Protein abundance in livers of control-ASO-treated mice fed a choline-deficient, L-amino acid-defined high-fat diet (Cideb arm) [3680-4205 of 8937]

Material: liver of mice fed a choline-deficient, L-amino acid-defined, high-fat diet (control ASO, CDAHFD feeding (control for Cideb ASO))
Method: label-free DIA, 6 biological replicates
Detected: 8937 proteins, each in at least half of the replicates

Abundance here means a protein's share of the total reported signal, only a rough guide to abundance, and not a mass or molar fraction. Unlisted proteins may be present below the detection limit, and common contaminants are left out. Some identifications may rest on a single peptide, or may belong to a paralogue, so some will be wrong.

3680. Atp1a2; 11 ppm
3681. Slco2a1; 11 ppm
3682. Mrps18a; 11 ppm
3683. Adprh; 11 ppm
3684. GOLGA7B/Golga7; 11 ppm
3685. Mrpl32; 11 ppm
3686. Rnf126; 11 ppm
3687. Pds5b; 11 ppm
3688. Heatr1; 11 ppm
3689. Ago1; 11 ppm
3690. Evl; 11 ppm
3691. Clptm1l; 11 ppm
3692. Eif2ak2; 11 ppm
3693. Pfdn5; 11 ppm
3694. Degs1; 11 ppm
3695. Cox6c; 11 ppm
3696. Cox7c; 11 ppm
3697. Mtif2; 11 ppm
3698. Kti12; 11 ppm
3699. Optn; 11 ppm
3700. Ptcd2; 11 ppm
3701. Ifi27l2b; 11 ppm
3702. Inf2; 11 ppm
3703. Galnt2; 11 ppm
3704. Ik; 11 ppm
3705. Abca8b; 11 ppm
3706. Pex39; 11 ppm
3707. Cyb5d2; 11 ppm
3708. Mcm6; 11 ppm
3709. Ube3c; 11 ppm
3710. Edc4; 11 ppm
3711. Adck5; 11 ppm
3712. Exoc2; 11 ppm
3713. Lamb2; 11 ppm
3714. Ascc1; 11 ppm
3715. Plrg1; 11 ppm
3716. Plpp1; 11 ppm
3717. Mlst8; 11 ppm
3718. Hspa14; 11 ppm
3719. Cog1; 11 ppm
3720. Wnk1; 11 ppm
3721. Slc35b2; 11 ppm
3722. Prpf3; 11 ppm
3723. Raver1; 11 ppm
3724. Mul1; 11 ppm
3725. Nutf2; 11 ppm
3726. Retreg3; 11 ppm
3727. Dars2; 11 ppm
3728. Chuk; 11 ppm
3729. Skic2; 11 ppm
3730. Slc22a7; 11 ppm
3731. Cops8; 11 ppm
3732. Ube2a; 11 ppm
3733. Plod1; 11 ppm
3734. Hip1/Hip1r; 11 ppm
3735. Vcam1; 11 ppm
3736. Ghdc; 11 ppm
3737. Rhog; 11 ppm
3738. Ganc; 11 ppm
3739. Rapgef3/Rapgef4; 11 ppm
3740. Ate1; 11 ppm
3741. Wdtc1; 11 ppm
3742. Riok3; 11 ppm
3743. Gnaq; 11 ppm
3744. Ear1/Ear3; 11 ppm
3745. Aars2; 11 ppm
3746. Cmtm6; 11 ppm
3747. Arf3/Arf2/Arf1; 11 ppm
3748. Otud6b; 11 ppm
3749. Washc5; 11 ppm
3750. Fam107b; 11 ppm
3751. Cox16; 11 ppm
3752. Ceacam1/Ceacam2; 11 ppm
3753. Rnf114; 11 ppm
3754. Ncbp2; 11 ppm
3755. Lgalsl; 11 ppm
3756. Stag2/Stag1; 11 ppm
3757. Plek; 11 ppm
3758. Kif1c; 11 ppm
3759. Fundc2; 11 ppm
3760. Csf1r; 11 ppm
3761. Fcho2; 11 ppm
3762. Scrib; 11 ppm
3763. Polr2b; 11 ppm
3764. Bcas2; 11 ppm
3765. Trip12; 11 ppm
3766. S100a16; 11 ppm
3767. Sra1; 11 ppm
3768. Efnb1; 11 ppm
3769. Fbxo4; 11 ppm
3770. Srrm2; 11 ppm
3771. Ltn1; 11 ppm
3772. Itgb5; 11 ppm
3773. Tfb1m; 11 ppm
3774. Chtop; 11 ppm
3775. Naa30; 10 ppm
3776. Thoc5; 10 ppm
3777. Spart; 10 ppm
3778. Cgnl1; 10 ppm
3779. Gatb; 10 ppm
3780. Tmtc3; 10 ppm
3781. Tcof1; 10 ppm
3782. Hfe; 10 ppm
3783. C1qa; 10 ppm
3784. Trex1; 10 ppm
3785. Upf2; 10 ppm
3786. Adnp; 10 ppm
3787. Dnajc30; 10 ppm
3788. Mcrip2; 10 ppm
3789. Ccdc127; 10 ppm
3790. Wdr55; 10 ppm
3791. Itch; 10 ppm
3792. Alg10b; 10 ppm
3793. Sumo3; 10 ppm
3794. Folr2; 10 ppm
3795. Pggt1b; 10 ppm
3796. Nup35; 10 ppm
3797. Cyp2j6; 10 ppm
3798. Irgq; 10 ppm
3799. Cfdp1; 10 ppm
3800. Cpsf2; 10 ppm
3801. Ablim1; 10 ppm
3802. Ccdc6; 10 ppm
3803. Rpia; 10 ppm
3804. Slc39a7; 10 ppm
3805. Wdr45; 10 ppm
3806. Polr2h; 10 ppm
3807. Nup153; 10 ppm
3808. Man2c1; 10 ppm
3809. Nrbp1; 10 ppm
3810. Cnp; 10 ppm
3811. Pum1; 10 ppm
3812. Uprt; 10 ppm
3813. Tjp3; 10 ppm
3814. Fmr1; 10 ppm
3815. Tmem256; 10 ppm
3816. Nudt3; 10 ppm
3817. Ankrd46; 10 ppm
3818. Pofut1; 10 ppm
3819. Rft1; 10 ppm
3820. Exosc4; 10 ppm
3821. Gipc1/Gipc3; 10 ppm
3822. Rab17; 10 ppm
3823. Lnpep; 10 ppm
3824. Rab4b; 10 ppm
3825. Btaf1; 10 ppm
3826. Nat8f5; 10 ppm
3827. Rasip1; 10 ppm
3828. Ppic; 10 ppm
3829. Rnf31; 10 ppm
3830. Bud31; 10 ppm
3831. Spp2; 10 ppm
3832. Tmed1; 10 ppm
3833. Selenos; 10 ppm
3834. Scamp4; 10 ppm
3835. Gtf2i; 10 ppm
3836. Zcchc8; 10 ppm
3837. Poglut3; 10 ppm
3838. Lemd2; 10 ppm
3839. Gigyf2; 10 ppm
3840. Sltm; 10 ppm
3841. Rpp30; 10 ppm
3842. Phka2; 10 ppm
3843. Rab8a; 10 ppm
3844. Coa6; 10 ppm
3845. Dgat2; 10 ppm
3846. Ube2o; 10 ppm
3847. Ube2h; 10 ppm
3848. Golga5; 10 ppm
3849. Lemd3; 10 ppm
3850. Nt5dc1; 10 ppm
3851. Dhrsx; 10 ppm
3852. Dtd1; 10 ppm
3853. Tmem177; 10 ppm
3854. Bco2; 10 ppm
3855. Mdp1; 10 ppm
3856. Trappc8; 10 ppm
3857. Camk2g; 10 ppm
3858. Cog4; 10 ppm
3859. C1qc; 10 ppm
3860. Klc1; 10 ppm
3861. Exosc9; 10 ppm
3862. Armt1; 10 ppm
3863. Cnn2; 10 ppm
3864. Dhx36; 10 ppm
3865. Mcm7; 10 ppm
3866. Rnf214; 10 ppm
3867. Ube4b; 10 ppm
3868. Rab3d; 10 ppm
3869. Oard1; 10 ppm
3870. Rpf2; 10 ppm
3871. Pcsk6; 10 ppm
3872. Wdr5; 9.9 ppm
3873. Habp4; 9.9 ppm
3874. Siglec1; 9.9 ppm
3875. Vars2; 9.9 ppm
3876. Znf638; 9.9 ppm
3877. Nisch; 9.9 ppm
3878. Stk10; 9.9 ppm
3879. Gtf2e1; 9.9 ppm
3880. Tbc1d17; 9.9 ppm
3881. Rnf181; 9.9 ppm
3882. Nucb2; 9.9 ppm
3883. Svil; 9.9 ppm
3884. Lamc1; 9.9 ppm
3885. Brap; 9.9 ppm
3886. Syne1; 9.9 ppm
3887. Chd6/Chd7/Chd2/…; 9.9 ppm
3888. Timm23; 9.9 ppm
3889. Sat2; 9.9 ppm
3890. Mrps2; 9.9 ppm
3891. Ttc27; 9.9 ppm
3892. Tbc1d24; 9.9 ppm
3893. Ccdc43; 9.8 ppm
3894. Nelfb; 9.8 ppm
3895. Fgl1; 9.8 ppm
3896. Kif21a; 9.8 ppm
3897. Guf1; 9.8 ppm
3898. Habp2; 9.8 ppm
3899. Slc44a2; 9.8 ppm
3900. Cpped1; 9.8 ppm
3901. Cstf3; 9.8 ppm
3902. Itprid2; 9.8 ppm
3903. Stx8; 9.8 ppm
3904. Sgk2; 9.8 ppm
3905. Inpp5f; 9.8 ppm
3906. Oxct1; 9.8 ppm
3907. Usp33; 9.8 ppm
3908. Agps; 9.8 ppm
3909. Dio1; 9.8 ppm
3910. Fam91a1; 9.8 ppm
3911. Vav3/Vav1; 9.8 ppm
3912. Coq10b; 9.8 ppm
3913. B4galt1; 9.8 ppm
3914. Hspa12a; 9.8 ppm
3915. Rfk; 9.7 ppm
3916. Gpkow; 9.7 ppm
3917. Cwc15; 9.7 ppm
3918. Sdf4; 9.7 ppm
3919. Spg21; 9.7 ppm
3920. Cstf1; 9.7 ppm
3921. Ube2v1; 9.7 ppm
3922. Znf598; 9.7 ppm
3923. Morf4l2; 9.7 ppm
3924. Gatad2a; 9.7 ppm
3925. Trappc4; 9.7 ppm
3926. Il16; 9.7 ppm
3927. Trim12c; 9.7 ppm
3928. Apon; 9.7 ppm
3929. Cdk4; 9.7 ppm
3930. Ddx25/Ddx19a; 9.7 ppm
3931. Mmgt1; 9.7 ppm
3932. Crnkl1; 9.7 ppm
3933. Lifr; 9.7 ppm
3934. Rwdd4; 9.7 ppm
3935. Coq8b; 9.7 ppm
3936. Gls; 9.7 ppm
3937. Ythdf2; 9.7 ppm
3938. Akap13; 9.7 ppm
3939. B4galnt1; 9.7 ppm
3940. Postn; 9.6 ppm
3941. Cybc1; 9.6 ppm
3942. Sbf1; 9.6 ppm
3943. Cog5; 9.6 ppm
3944. Cwf19l1; 9.6 ppm
3945. Ogn; 9.6 ppm
3946. Enoph1; 9.6 ppm
3947. Riox2; 9.6 ppm
3948. Tdrp; 9.6 ppm
3949. Atg16l1; 9.6 ppm
3950. Q8C3W1 (Uncharacterized protein C1orf198 homolog); 9.6 ppm
3951. Mlxipl; 9.6 ppm
3952. Naa38; 9.6 ppm
3953. Pdcd2; 9.6 ppm
3954. Trappc11; 9.6 ppm
3955. Rbm26; 9.6 ppm
3956. Ctr9; 9.6 ppm
3957. Spast; 9.6 ppm
3958. Rnf7; 9.5 ppm
3959. Ank3; 9.5 ppm
3960. Adap2; 9.5 ppm
3961. Tp53rkb; 9.5 ppm
3962. Mrps18b; 9.5 ppm
3963. Gcc1; 9.5 ppm
3964. Sars2; 9.5 ppm
3965. Tom1l2; 9.5 ppm
3966. Cln5; 9.5 ppm
3967. Ptgr1; 9.5 ppm
3968. Trip10; 9.5 ppm
3969. Raf1; 9.5 ppm
3970. Mtres1; 9.5 ppm, found in 5 of 6
3971. Abcg5; 9.5 ppm
3972. Serinc1; 9.5 ppm
3973. Smad5; 9.5 ppm
3974. Tcea3; 9.5 ppm
3975. Chac2; 9.5 ppm
3976. Fyttd1; 9.5 ppm
3977. Stk4; 9.4 ppm
3978. Erlec1; 9.4 ppm
3979. Sult1c2; 9.4 ppm
3980. Nat8; 9.4 ppm
3981. Parp4; 9.4 ppm
3982. Gatad2b; 9.4 ppm
3983. Ppie; 9.4 ppm
3984. Fbxl15; 9.4 ppm
3985. Pds5a; 9.4 ppm
3986. Phax; 9.4 ppm
3987. Emg1; 9.4 ppm
3988. Wdr26; 9.4 ppm
3989. Gmds; 9.4 ppm
3990. Pxk; 9.4 ppm
3991. Thoc7; 9.4 ppm
3992. Dock2; 9.3 ppm
3993. Slc39a4; 9.3 ppm
3994. Rngtt; 9.3 ppm
3995. Dnph1; 9.3 ppm
3996. Nab2/Nab1; 9.3 ppm
3997. Pelp1; 9.3 ppm
3998. Ubl4a; 9.3 ppm
3999. Aamp; 9.3 ppm
4000. Rhod; 9.3 ppm
4001. Lyrm7; 9.3 ppm
4002. Cox19; 9.3 ppm
4003. Igkv8-30; 9.3 ppm
4004. Hnrnph3; 9.3 ppm
4005. Utp15; 9.3 ppm
4006. Cog7; 9.3 ppm
4007. Alg12; 9.3 ppm
4008. F13b; 9.3 ppm
4009. Wdr12; 9.3 ppm
4010. Prxl2b; 9.3 ppm
4011. Lman2l; 9.3 ppm
4012. Bloc1s1; 9.3 ppm
4013. Pitpnc1; 9.3 ppm
4014. Trappc12; 9.3 ppm
4015. Stard3nl; 9.3 ppm
4016. Rock2; 9.3 ppm
4017. Nup160; 9.3 ppm
4018. Pfkp; 9.3 ppm
4019. Rnf123; 9.3 ppm
4020. Pigu; 9.2 ppm
4021. Washc4; 9.2 ppm
4022. Cpsf3; 9.2 ppm
4023. Aaas; 9.2 ppm
4024. Clasp2; 9.2 ppm
4025. Gdap2; 9.2 ppm
4026. Hsbp1; 9.2 ppm
4027. Elmo3; 9.2 ppm
4028. Efr3a; 9.2 ppm
4029. Lsg1; 9.2 ppm
4030. Asb6; 9.2 ppm
4031. Uqcc2; 9.2 ppm
4032. Foxred1; 9.2 ppm
4033. Immp2l; 9.2 ppm
4034. Smarce1; 9.2 ppm
4035. 0610012G03Rik; 9.2 ppm
4036. Q9D937 (Uncharacterized protein C11orf98 homolog); 9.2 ppm
4037. Fbxo21; 9.2 ppm
4038. Oxr1; 9.2 ppm
4039. Znf330; 9.2 ppm
4040. Zhx3; 9.2 ppm
4041. Nudcd3; 9.2 ppm
4042. Bcl7b/Bcl7c/Bcl7a; 9.2 ppm
4043. Trafd1; 9.2 ppm
4044. Ehd2; 9.2 ppm
4045. Prkag2; 9.1 ppm
4046. Ube2q1; 9.1 ppm
4047. Ppp3r1; 9.1 ppm
4048. Mtr; 9.1 ppm
4049. Sec11c; 9.1 ppm
4050. Cyp4f3; 9.1 ppm
4051. Ldlrap1; 9.1 ppm
4052. Ppp4r2; 9.1 ppm
4053. Farp2; 9.1 ppm
4054. Stx6; 9.1 ppm
4055. Gripap1; 9.1 ppm
4056. Pla2g6; 9.1 ppm
4057. Myo1f; 9.1 ppm
4058. Cog2; 9.1 ppm
4059. Exog; 9.1 ppm
4060. Igfbp1; 9.1 ppm
4061. Vps11; 9.1 ppm
4062. Ints3; 9.1 ppm
4063. Rras2; 9.1 ppm
4064. Gltp; 9.1 ppm
4065. Ppih; 9 ppm
4066. Eml3; 9 ppm
4067. Igkv6-15; 9 ppm
4068. Golt1b; 9 ppm
4069. Rasa1; 9 ppm
4070. Trmu; 9 ppm
4071. Tox4; 9 ppm
4072. Lias; 9 ppm
4073. Smim12; 9 ppm
4074. Med24; 9 ppm
4075. Strn3; 9 ppm, found in 4 of 6
4076. Vav2; 9 ppm
4077. Igkv5-39; 9 ppm
4078. Ei24; 9 ppm
4079. Wdr81; 9 ppm
4080. Shank3; 9 ppm
4081. Vps16; 9 ppm
4082. Sppl2a; 9 ppm
4083. Q80WR5 (UPF0688 protein C1orf174 homolog); 9 ppm
4084. Plin5; 9 ppm
4085. Fibp; 9 ppm
4086. Pnpla6; 9 ppm
4087. Hbb-y; 8.9 ppm
4088. Il6st; 8.9 ppm
4089. Gtf2b; 8.9 ppm
4090. Pkn1; 8.9 ppm
4091. Rbm22; 8.9 ppm
4092. Dusp23; 8.9 ppm
4093. Hexim1; 8.9 ppm
4094. Usp19; 8.9 ppm
4095. Tmem259; 8.9 ppm
4096. Clec1b; 8.9 ppm
4097. Edem3; 8.9 ppm
4098. Klc2; 8.9 ppm
4099. Las1l; 8.9 ppm
4100. Abca1; 8.9 ppm
4101. Map3k20; 8.9 ppm
4102. Eepd1; 8.9 ppm
4103. Arih2; 8.9 ppm
4104. Nfia; 8.9 ppm
4105. Lrg1; 8.9 ppm
4106. Hspa1l; 8.9 ppm
4107. Lbp; 8.8 ppm
4108. Trmt10c; 8.8 ppm
4109. Glb1l; 8.8 ppm
4110. Arhgap45; 8.8 ppm
4111. Ubap1; 8.8 ppm
4112. Ddx41; 8.8 ppm
4113. Tsr1; 8.8 ppm
4114. Rtf1; 8.8 ppm
4115. Crlf3; 8.8 ppm
4116. Gnl1; 8.8 ppm
4117. Aasdhppt; 8.8 ppm
4118. Tor1b; 8.8 ppm
4119. Rapgef5; 8.8 ppm
4120. Ptprk/Ptprm; 8.8 ppm
4121. Sik3; 8.8 ppm
4122. Q6PIU9 (Uncharacterized protein FLJ45252 homolog); 8.8 ppm
4123. Ppig; 8.7 ppm
4124. Ipo11; 8.7 ppm
4125. Skap2; 8.7 ppm
4126. Sdsl; 8.7 ppm
4127. Pten; 8.7 ppm
4128. Mbnl1/Mbnl3; 8.7 ppm
4129. Arpin; 8.7 ppm
4130. Mtatp6; 8.7 ppm
4131. Pltp; 8.7 ppm
4132. Mlx; 8.7 ppm
4133. Alg9; 8.7 ppm
4134. Xpo5; 8.7 ppm
4135. Nup188; 8.7 ppm
4136. Eif4e2; 8.7 ppm
4137. Isy1; 8.7 ppm
4138. Ptpn9; 8.7 ppm
4139. Pdp2; 8.7 ppm
4140. Trim21; 8.7 ppm
4141. Usp8; 8.7 ppm
4142. Pald1; 8.6 ppm
4143. Cemip2; 8.6 ppm
4144. Maea; 8.6 ppm
4145. Ifit2; 8.6 ppm
4146. Ppwd1; 8.6 ppm
4147. Elp2; 8.6 ppm
4148. Wars2; 8.6 ppm
4149. Tbc1d10a; 8.6 ppm
4150. Mrps14; 8.6 ppm
4151. Abhd2; 8.6 ppm
4152. Dock10; 8.6 ppm
4153. Chka; 8.6 ppm
4154. Prkcq/Prkcd; 8.6 ppm
4155. Ctsh; 8.6 ppm
4156. Dhrs13; 8.6 ppm
4157. Pdcl; 8.6 ppm
4158. H2-T23; 8.6 ppm
4159. Thyn1; 8.6 ppm
4160. Pomt2; 8.6 ppm
4161. Brd4; 8.6 ppm
4162. Tubb1; 8.6 ppm
4163. Mgam; 8.6 ppm
4164. Cdk13; 8.6 ppm
4165. Uqcc1; 8.6 ppm
4166. Atp2b4; 8.6 ppm
4167. Papolg/Papola; 8.6 ppm
4168. Arrb2; 8.6 ppm
4169. Wdr45b; 8.6 ppm
4170. Cyb5r1; 8.5 ppm
4171. Sptlc2; 8.5 ppm
4172. Cmtr1; 8.5 ppm
4173. Rab3gap1; 8.5 ppm
4174. Vps4a; 8.5 ppm
4175. RtcA; 8.5 ppm
4176. Pxmp4; 8.5 ppm
4177. Smarca2/Smarca4; 8.5 ppm
4178. Igfals; 8.5 ppm
4179. Cdkn1b; 8.5 ppm
4180. Smpd2; 8.5 ppm
4181. Dennd5b; 8.5 ppm
4182. Niban2; 8.5 ppm
4183. Pros1; 8.5 ppm
4184. Msrb3; 8.5 ppm
4185. Tdrd7; 8.5 ppm
4186. Slc35e1; 8.5 ppm
4187. Ggt5; 8.5 ppm
4188. Synrg; 8.5 ppm
4189. Tbc1d22a; 8.5 ppm
4190. Aven; 8.5 ppm
4191. Nup37; 8.4 ppm
4192. Ppfibp1; 8.4 ppm
4193. Tmem59; 8.4 ppm
4194. Mrpl57; 8.4 ppm
4195. Zw10; 8.4 ppm
4196. Phactr4; 8.4 ppm
4197. Mrps12; 8.4 ppm
4198. Ccz1; 8.4 ppm
4199. Fto; 8.4 ppm
4200. Fen1; 8.4 ppm
4201. Tle1/Tle4/Tle3/…; 8.4 ppm
4202. Ints5; 8.4 ppm
4203. Luc7l; 8.4 ppm
4204. Sgpp1; 8.4 ppm
4205. Rptor; 8.4 ppm